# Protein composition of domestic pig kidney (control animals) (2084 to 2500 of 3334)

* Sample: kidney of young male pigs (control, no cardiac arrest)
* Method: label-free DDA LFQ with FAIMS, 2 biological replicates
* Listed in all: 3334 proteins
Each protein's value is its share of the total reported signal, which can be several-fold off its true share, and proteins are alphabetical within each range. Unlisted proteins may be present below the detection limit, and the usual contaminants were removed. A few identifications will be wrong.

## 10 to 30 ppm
* Ig-like domain-containing protein (A0A287A3T6)
* Alanine--tRNA ligase (AARS2)
* ATP-binding cassette sub-family F member 1 (ABCF1)
* Broad substrate specificity ATP-binding cassette transporter ABCG2 (ABCG2)
* 2-arachidonoylglycerol hydrolase ABHD12 (ABHD12)
* Active breakpoint cluster region-related protein (ABR)
* Abraxas 2, BRISC complex subunit (ABRAXAS2)
* Acyl-coenzyme A oxidase (ACOX3)
* Acid phosphatase 2, lysosomal (ACP2)
* Propionate--CoA ligase (ACSS2)
* Disintegrin and metalloproteinase domain-containing protein 10 (ADAM10)
* 1,2-dihydroxy-3-keto-5-methylthiopentene dioxygenase (ADI1)
* Arf-GAP domain and FG repeat-containing protein 1 isoform 2 (AGFG1)
* 1-acylglycerol-3-phosphate O-acyltransferase 5 (AGPAT5)
* Angiotensinogen (AGT)
* Formyltetrahydrofolate dehydrogenase (ALDH1L2)
* Anoctamin (ANO6)
* Rho GTPase activating protein 5 (ARHGAP5)
* Rho guanine nucleotide exchange factor 7 (ARHGEF7)
* Arpin (ARPIN)
* V-type proton ATPase subunit a (ATP6V0A4)
* V-type proton ATPase subunit C (ATP6V1C2)
* ATP synthase mitochondrial F1 complex assembly factor 1 (ATPAF1)
* AUP1 lipid droplet regulating VLDL assembly factor (AUP1)
* Advillin (AVIL)
* Large proline-rich protein BAG6 (BAG6)
* Brain-specific angiogenesis inhibitor 1-associated protein 2 (BAIAP2)
* Protein-serine/threonine kinase (BCKDK)
* BCL2 associated transcription factor 1 (BCLAF1)
* BCS1-like protein (BCS1L)
* Phosphoglycerate mutase (BPGM)
* ADP-ribosyl cyclase/cyclic ADP-ribose hydrolase (BST1)
* Calcium voltage-gated channel auxiliary subunit alpha2delta 1 (CACNA2D1)
* Cell adhesion molecule 4 (CADM4)
* Cysteinyl-tRNA synthetase (CARS1)
* Caspase 7 (CASP7)
* Cystathionine beta-synthase (CBS)
* Uncharacterized protein (CBX3)
* Coiled-coil and C2 domain containing 1A (CC2D1A)
* CD44 antigen (CD44)
* Non-specific serine/threonine protein kinase (CDC42BPA)
* Non-specific serine/threonine protein kinase (CDC42BPB)
* Cadherin 13 (CDH13)
* Cadherin-5 (CDH5)
* CDP-diacylglycerol--inositol 3-phosphatidyltransferase (CDIPT)
* Phosphatidate cytidylyltransferase (CDS2)
* CDV3 homolog (CDV3)
* Centrosomal protein 192 (CEP192)
* Uncharacterized protein (CETN2)
* Complement factor D (CFD)
* Coiled-coil-helix-coiled-coil-helix domain containing 6 (CHCHD6)
* Charged multivesicular body protein 1a (CHMP1A)
* Charged multivesicular body protein 6 (CHMP6)
* Calcineurin like EF-hand protein 1 (CHP1)
* Caseinolytic mitochondrial matrix peptidase chaperone subunit B (CLPB)
* CCR4-NOT transcription complex subunit 1 (CNOT1)
* Collagen type IV alpha 2 chain (COL4A2)
* Collagen type V alpha 1 chain (COL5A1)
* COMM domain containing 10 (COMMD10)
* Coatomer subunit gamma (COPG2)
* Coenzyme Q10B (COQ10B)
* Cytochrome c oxidase subunit (COX6B)
* Cleavage and polyadenylation specificity factor subunit 6 (CPSF6)
* Crystallin zeta like 1 (CRYZL1)
* Casein kinase II subunit beta (CSNK2B)
* C-terminal binding protein 2 (CTBP2)
* Catenin beta like 1 (CTNNBL1)
* Pro-cathepsin H (CTSH)
* Procathepsin L (CTSL)
* Cullin 1 (CUL1)
* Cullin 2 (CUL2)
* Uncharacterized protein (CYP7B1)
* CYFIP related Rac1 interactor B (CYRIB)
* Dystroglycan 1 (DAG1)
* Death associated protein 3 (DAP3)
* Dynactin subunit 2 (DCTN2)
* Dynactin subunit 4 (DCTN4)
* RNA helicase (DDX21)
* Density-regulated protein (DENR)
* Diablo homolog, mitochondrial (DIABLO)
* ATP synthase subunit s, mitochondrial (DMAC2L)
* Dematin actin binding protein (DMTN)
* DnaJ homolog subfamily B member 11 (DNAJB11)
* J domain-containing protein (DNAJC5)
* DnaJ heat shock protein family (Hsp40) member C8 (DNAJC8)
* 2-deoxynucleoside 5-phosphate N-hydrolase 1 (DNPH1)
* Dolichol-phosphate mannosyltransferase subunit 1 (DPM1)
* Dystrobrevin (DTNB)
* Dual specificity protein phosphatase (DUSP3)
* Enhancer of mRNA-decapping protein 4 (EDC4)
* Receptor protein-tyrosine kinase (EGFR)
* Eukaryotic translation initiation factor 2B subunit beta (EIF2B2)
* Eukaryotic translation initiation factor 2B subunit gamma (EIF2B3)
* Eukaryotic translation initiation factor 2B subunit delta (EIF2B4)
* eIF-2B GDP-GTP exchange factor subunit epsilon (EIF2B5)
* Elongin-C (ELOC)
* Elongator complex protein 3 (ELP3)
* ER membrane protein complex subunit 2 (EMC2)
* ER membrane protein complex subunit 3 (EMC3)
* ER membrane protein complex subunit 7 (EMC7)
* Endonuclease (ENDOG)
* Enolase-phosphatase 1 (ENOPH1)
* Uncharacterized protein (ENTPD5)
* FERM domain-containing protein (EPB41L1)
* Band 4.1-like protein 2 isoform a (EPB41L2)
* Epsin 1 (EPN1)
* Epidermal growth factor receptor pathway substrate 8 (EPS8)
* Endoplasmic reticulum-golgi intermediate compartment 1 (ERGIC1)
* Extended synaptotagmin 2 (ESYT2)
* Exocyst complex component 1 (EXOC1)
* Exocyst complex component (EXOC6B)
* Exocyst complex component 7 (EXOC7)
* Exocyst complex component 8 (EXOC8)
* Protein FAM3C (FAM3C)
* Fibulin-1 (FBLN1)
* Fc fragment of IgG receptor and transporter (FCGRT)
* Peptidylprolyl isomerase (FKBP8)
* Filamin C (FLNC)
* Formin like 2 (FMNL2)
* Protein-ribulosamine 3-kinase (FN3K)
* Protein-ribulosamine 3-kinase (FN3KRP)
* Formin-binding protein 1-like (FNBP1L)
* Uncharacterized protein (FNTA)
* FAD dependent oxidoreductase domain containing 1 (FOXRED1)
* Golgi brefeldin A resistant guanine nucleotide exchange factor 1 (GBF1)
* Gc-globulin (GC)
* Glucokinase regulator (GCKR)
* GCS light chain (GCLM)
* Galactosidase beta 1 like (GLB1L)
* Glyoxylate reductase 1 homolog (GLYR1)
* Mannose-1-phosphate guanylyltransferase catalytic subunit beta (GMPPB)
* G protein subunit alpha i1 (GNAI1)
* G protein subunit beta 2 (GNB2)
* CP-type G domain-containing protein (GNL1)
* Glucosamine-6-phosphate isomerase (GNPDA2)
* Golgi reassembly stacking protein 2 (GORASP2)
* Glypican 4 (GPC4)
* Glycoprotein nmb (GPNMB)
* [Tau protein] kinase (GSK3A)
* Glycogen [starch] synthase (GYS1)
* 2-hydroxyacyl-CoA lyase 1 (HACL1)
* Histone deacetylase 1 (HDAC1)
* Histone deacetylase 10 (HDAC10)
* Huntingtin interacting protein 1 related (HIP1R)
* Uncharacterized protein (HMGB3)
* Heterogeneous nuclear ribonucleoprotein H2 (HNRNPH2)
* Hydroxysteroid dehydrogenase like 1 (HSDL1)
* HIV-1 Tat interactive protein 2 (HTATIP2)
* HIV-1 Tat specific factor 1 (HTATSF1)
* Huntingtin (HTT)
* Hydrogen voltage-gated channel 1 (HVCN1)
* V-SNARE coiled-coil homology domain-containing protein (I3LHS5)
* Iron-sulfur cluster assembly factor IBA57 (IBA57)
* Tyrosine-protein kinase receptor (IGF1R)
* Insulin like growth factor 2 mRNA binding protein 2 (IGF2BP2)
* IK cytokine (IK)
* Inter-alpha-trypsin inhibitor heavy chain H1 (ITIH1)
* Integral membrane protein 2B (ITM2B)
* Uncharacterized protein (ITSN1)
* Intersectin 2 (ITSN2)
* Tankyrase_bdg_C domain-containing protein (KIAA1671)
* Kinesin-like protein (KIF13B)
* Importin subunit alpha (KPNA3)
* Laminin subunit alpha 1 (LAMA1)
* La ribonucleoprotein 1, translational regulator (LARP1)
* Galectin-3-binding protein (LGALS3BP)
* Galectin (LGALS9)
* LIM and calponin homology domains 1 (LIMCH1)
* Lectin, mannose binding 2 like (LMAN2L)
* Lipase maturation factor (LMF2)
* Uncharacterized protein (LOC100515185)
* AAA domain-containing protein (LOC100516390)
* Solute carrier family 23 member 1-like (LOC100525318)
* Beta_elim_lyase domain-containing protein (LOC110255953)
* Lon protease homolog 2, peroxisomal (LONP2)
* Lysophosphatidylcholine acyltransferase 3 (LPCAT3)
* Leucine rich repeat containing 19 (LRRC19)
* Uncharacterized protein (LRRFIP1)
* U6 snRNA-associated Sm-like protein LSm2 (LSM2)
* Lysophospholipase like 1 (LYPLAL1)
* Leucine zipper and CTNNBIP1 domain-containing protein (LZIC)
* Core histone macro-H2A (MACROH2A2)
* Dual specificity mitogen-activated protein kinase kinase 4 isoform 1 (MAP2K4)
* APC-binding protein EB1 (MAPRE1)
* Endoribonuclease MBLAC1 (MBLAC1)
* Membrane bound O-acyltransferase domain containing 7 (MBOAT7)
* Methionine aminopeptidase 2 (METAP2)
* SH3 domain-containing protein (MIA2)
* Mitoguardin 1 (MIGA1)
* Multimerin 2 (MMRN2)
* MMS19 nucleotide excision repair protein (MMS19)
* Mannose-P-dolichol utilization defect 1 protein (MPDU1)
* MPV17 mitochondrial inner membrane protein like (MPV17L)
* Maestro heat like repeat family member 1 (MROH1)
* Large ribosomal subunit protein uL3m (MRPL3)
* 39S ribosomal protein L38, mitochondrial (MRPL38)
* 28S ribosomal protein S26, mitochondrial (MRPS26)
* Uncharacterized protein (MRPS27)
* 28S ribosomal protein S35, mitochondrial isoform 1 (MRPS35)
* 28S ribosomal protein S9, mitochondrial (MRPS9)
* NADH-ubiquinone oxidoreductase chain 2 (MT-ND2)
* Myotubularin (MTM1)
* N-alpha-acetyltransferase 15, NatA auxiliary subunit (NAA15)
* NSF attachment protein gamma (NAPG)
* Nuclear autoantigenic sperm protein (NASP)
* Nuclear cap binding protein subunit 1 (NCBP1)
* Cytoplasmic protein NCK1 isoform 2 (NCK1)
* Complex I-B15 (NDUFB4)
* Nectin-1 (NECTIN1)
* HECT-type E3 ubiquitin transferase (NEDD4L)
* Sialidase-1 (NEU1)
* Nuclear factor 1 C-type (NFIC)
* Nuclear factor NF-kappa-B p105 subunit (NFKB1)
* NHL repeat containing 2 (NHLRC2)
* Ribonucloprotein (NHP2)
* NLR family member X1 isoform X1 (NLRX1)
* Aminopeptidase like 1 (NPEPL1)
* NPHS2 stomatin family member, podocin (NPHS2)
* Neuroplastin (NPTN)
* 5-nucleotidase, cytosolic II (NT5C2)
* Nucleotide binding protein like (NUBPL)
* Nucleoporin 210 (NUP210)
* Nuclear transport factor 2 (NUTF2)
* OCIA domain containing 2 (OCIAD2)
* OXA1L mitochondrial inner membrane protein (OXA1L)
* 3-oxoacyl-[acyl-carrier-protein] synthase, mitochondrial (OXSM)
* SLA class II histocompatibility antigen, DQ haplotype C alpha chain (P15980)
* Prolyl 4-hydroxylase subunit alpha 1 (P4HA1)
* Phosphofurin acidic cluster sorting protein 1 (PACS1)
* Platelet-activating factor acetylhydrolase (PAFAH2)
* Multifunctional protein ADE2 (PAICS)
* MIF4G domain-containing protein (PAIP1)
* Non-specific serine/threonine protein kinase (PAK1)
* Palladin isoform X1 (PALLD)
* Uncharacterized protein (PAOX)
* PEST proteolytic signal-containing nuclear protein (PCNP)
* Programmed cell death 6 (PDCD6)
* 3-phosphoinositide-dependent protein kinase 1 (PDPK1)
* PDS5 cohesin associated factor A (PDS5A)
* 15 kDa phosphoprotein enriched in astrocytes (PEA15)
* Peroxisomal biogenesis factor 1 (PEX1)
* Peroxisomal assembly protein PEX3 (PEX3)
* 6-phosphofructo-2-kinase/fructose-2,6-biphosphatase 2 (PFKFB2)
* Phosphoglucomutase 5 (PGM5)
* Pyroglutamyl-peptidase I (PGPEP1)
* 1-phosphatidylinositol 4-kinase (PI4KA)
* Peptidyl-prolyl cis-trans isomerase (PIN1)
* Plakophilin 4 (PKP4)
* Phospholipase A2 activating protein (PLAA)
* 1-phosphatidylinositol 4,5-bisphosphate phosphodiesterase (PLCB1)
* Phosphoinositide phospholipase C (PLCD1)
* Pleckstrin homology and RhoGEF domain containing G3 (PLEKHG3)
* Plasminogen (PLG)
* Plasminogen receptor with a C-terminal lysine (PLGRKT)
* Uncharacterized protein (PLK4)
* Pyridoxal phosphate homeostasis protein (PLPBP)
* Phospholipid scramblase (PLSCR1)
* Patatin like phospholipase domain containing 6 (PNPLA6)
* Podocalyxin (PODXL)
* GDP-fucose protein O-fucosyltransferase 1 (POFUT1)
* KDEL motif-containing protein 2 (POGLUT3)
* Amidophosphoribosyltransferase (PPAT)
* PPFIA binding protein 1 (PPFIBP1)
* Protein phosphatase methylesterase 1 (PPME1)
* Protoporphyrinogen oxidase (PPOX)
* Coiled-coil domain-containing protein 128 (PPP1R21)
* Serine/threonine-protein phosphatase 2A 56 kDa regulatory subunit (PPP2R5D)
* Serine/threonine-protein phosphatase (PPP6C)
* cAMP-dependent protein kinase catalytic subunit beta (PRKACB)
* Pre-mRNA-splicing factor 3 (PRPF3)
* Pre-mRNA-processing factor 31 (PRPF31)
* Pre-mRNA processing factor 40 homolog A (PRPF40A)
* Phosphoribosyl pyrophosphate synthetase associated protein 1 (PRPSAP1)
* Prune exopolyphosphatase 1 (PRUNE1)
* Proteasome activator complex subunit 3 (PSME3)
* Proteasome inhibitor PI31 subunit (PSMF1)
* O-phosphoserine phosphohydrolase (PSPH)
* Polypyrimidine tract binding protein 3 (PTBP3)
* Pentatricopeptide repeat domain 3 (PTCD3)
* Prostaglandin-H2 D-isomerase (PTGDS)
* Non-specific protein-tyrosine kinase (PTK2)
* Receptor-type tyrosine-protein phosphatase (PTPRA)
* Pseudouridine-5-phosphatase isoform b (PUDP)
* PX domain containing serine/threonine kinase like (PXK)
* Uncharacterized protein (PXMP2)
* Inosine-5-monophosphate dehydrogenase (QRICH1)
* Rab3 GTPase-activating protein catalytic subunit (RAB3GAP1)
* RAB8B, member RAS oncogene family (RAB8B)
* RAB9A, member RAS oncogene family (RAB9A)
* Uncharacterized protein (RABGAP1)
* Double-strand-break repair protein rad21 homolog (RAD21)
* Ral GTPase activating protein non-catalytic subunit beta (RALGAPB)
* RanGAP1_C domain-containing protein (RANGAP1)
* Arginyl-tRNA synthetase (RARS2)
* Regulator of chromosome condensation 1 (RCC1)
* Reticulocalbin 2 (RCN2)
* RELA proto-oncogene, NF-kB subunit (RELA)
* LisH domain and HEAT repeat-containing protein KIAA1468 isoform b (RELCH)
* RALBP1 associated Eps domain containing 1 (REPS1)
* Oligoribonuclease, mitochondrial (REXO2)
* Raftlin, lipid raft linker 1 (RFTN1)
* Uncharacterized protein (RHEB)
* Ras homolog family member T1 (RHOT1)
* RNA-binding protein with serine-rich domain 1 (RNPS1)
* Replication protein A subunit (RPA1)
* Regulation of nuclear pre-mRNA domain containing 1B (RPRD1B)
* 40S ribosomal protein S24 (RPS24)
* 40S ribosomal protein S27 (RPS27L)
* RWD domain-containing protein (RWDD1)
* 18 kDa Sin3-associated polypeptide (SAP18)
* Secernin 3 (SCRN3)
* Syndecan (SDC1)
* Protein transport protein sec16 (SEC16A)
* Protein transport protein Sec24B isoform b (SEC24B)
* Translocation protein SEC62 (SEC62)
* J domain-containing protein (SEC63)
* Uncharacterized protein (SELENOH)
* Serpin family D member 1 (SERPIND1)
* Serpin family F member 2 (SERPINF2)
* Serpin family G member 1 (SERPING1)
* Protein-histidine N-methyltransferase (SETD3)
* Sphingosine-1-phosphate lyase 1 (SGPL1)
* NAD-dependent protein deacetylase (SIRT3)
* Ski2 like RNA helicase (SKIV2L)
* SLA class II histocompatibility antigen, DQ haplotype D alpha chain (SLA-DQA1)
* Solute carrier family 16 member 3 (SLC16A3)
* Solute carrier family 22 member 6 (SLC22A6)
* Solute carrier family 25 member 36 (SLC25A36)
* Uncharacterized protein (SLC25A42)
* Solute carrier family 26 member 11 (SLC26A11)
* Solute carrier family 2, facilitated glucose transporter member 1 (SLC2A1)
* Solute carrier family 2, facilitated glucose transporter member 2 (SLC2A2)
* Solute carrier family 30 member 7 (SLC30A7)
* Solute carrier family 35 member A3 (SLC35A3)
* Na(+)/Ca(2+)-exchange protein 1 (SLC8A1)
* Sodium/hydrogen exchanger (SLC9A3)
* Solute carrier organic anion transporter family member (SLCO4C1)
* SWI/SNF related, matrix associated, actin dependent regulator of chromatin, subfamily a, member 2 (SMARCA2)
* SWI/SNF related, matrix associated, actin dependent regulator of chromatin, subfamily a, member 5 (SMARCA5)
* Vacuolar-sorting protein SNF8 (SNF8)
* Small nuclear ribonucleoprotein U5 subunit 40 (SNRNP40)
* U1 small nuclear ribonucleoprotein A (SNRPB2)
* Syntrophin beta 1 (SNTB1)
* SNW domain-containing protein 1 (SNW1)
* Sperm associated antigen 9 (SPAG9)
* Secreted phosphoprotein 24 (SPP2)
* Serine palmitoyltransferase long chain base subunit 1 (SPTLC1)
* SRP receptor subunit alpha (SRPRA)
* Signal recognition particle receptor subunit beta (SRPRB)
* PKS_ER domain-containing protein (SRSF4)
* FACT complex subunit SSRP1 (SSRP1)
* Stromal antigen 2 (STAG2)
* Staufen double-stranded RNA binding protein 1 (STAU1)
* Serine/threonine kinase 24 (STK24)
* Non-specific serine/threonine protein kinase (STK3)
* Striatin (STRN)
* Syntaxin 4 (STX4)
* SGT1 homolog, MIS12 kinetochore complex assembly cochaperone (SUGT1)
* Sulfotransferase (SULT1A3)
* Transcription elongation factor SPT5 (SUPT5H)
* Surfeit locus protein 4 (SURF4)
* Switching B cell complex subunit SWAP70 (SWAP70)
* Synaptogyrin 1 (SYNGR1)
* Epithelial cell adhesion molecule (TACSTD1)
* Threonyl-tRNA synthetase (TARS2)
* TBC1 domain family member 13 (TBC1D13)
* Tubulin-folding cofactor B (TBCB)
* Thromboxane-A synthase (TBXAS1)
* Transcription elongation regulator 1 (TCERG1)
* Treacle ribosome biogenesis factor 1 (TCOF1)
* Very-long-chain enoyl-CoA reductase (TECR)
* Uncharacterized protein (TIAL1)
* Transmembrane 9 superfamily member (TM9SF3)
* Transmembrane protein 177 (TMEM177)
* Transmembrane protein 205 (TMEM205)
* Thioredoxin related transmembrane protein 4 (TMX4)
* TNF alpha induced protein 8 (TNFAIP8)
* Target of myb1 membrane trafficking protein (TOM1)
* Tumor protein p63 regulated 1 like (TPRG1L)
* Trafficking protein particle complex 12 (TRAPPC12)
* Trafficking protein particle complex subunit 13 (TRAPPC13)
* Trafficking protein particle complex 9 (TRAPPC9)
* Transient receptor potential cation channel subfamily V member 4 (TRPV4)
* Transformation/transcription domain associated protein (TRRAP)
* Twinfilin actin binding protein 2 (TWF2)
* Thioredoxin 2 (TXN2)
* NEDD8-activating enzyme E1 catalytic subunit (UBA3)
* Ubiquitin conjugating enzyme E2 M (UBE2M)
* UBX domain protein 1 (UBXN1)
* UBX domain protein 4 (UBXN4)
* UBX domain protein 6 (UBXN6)
* Ubiquitin recognition factor in ER associated degradation 1 (UFD1)
* Uracil phosphoribosyltransferase homolog (UPRT)
* Ubiquitin carboxyl-terminal hydrolase (USP10)
* Ubiquitinyl hydrolase 1 (USP24)
* Vasodilator stimulated phosphoprotein (VASP)
* Uncharacterized protein (VBP1)
* Vacuole membrane protein 1 (VMP1)
* Vacuolar protein sorting-associated protein 16 homolog (VPS16)
* Vacuolar protein sorting-associated protein 18 homolog (VPS18)
* VPS26 endosomal protein sorting factor C (VPS26C)
* Vacuolar protein sorting 33A homolog (VPS33A)
* Uncharacterized protein (VPS33B)
* VPS50 subunit of EARP/GARPII complex (VPS50)
* Vacuolar protein sorting-associated protein 51 homolog (VPS51)
* VPS53 subunit of GARP complex (VPS53)
* Wiskott-Aldrich syndrome protein family member (WASF2)
* Neural Wiskott-Aldrich syndrome protein (WASL)
* WD repeat and FYVE domain containing 1 (WDFY1)
* WD repeat domain 13 (WDR13)
* WD repeat domain 37 (WDR37)
* WD repeat domain 61 (WDR61)
* XPC complex subunit, DNA damage recognition and repair factor (XPC)
* X-ray repair cross-complementing protein 5 (XRCC5)
* ATP-dependent DNA helicase 2 subunit 1 (XRCC6)
* Zinc finger CCCH domain-containing protein 15 (ZC3H15)
* Zinc finger protein 22 (ZNF22)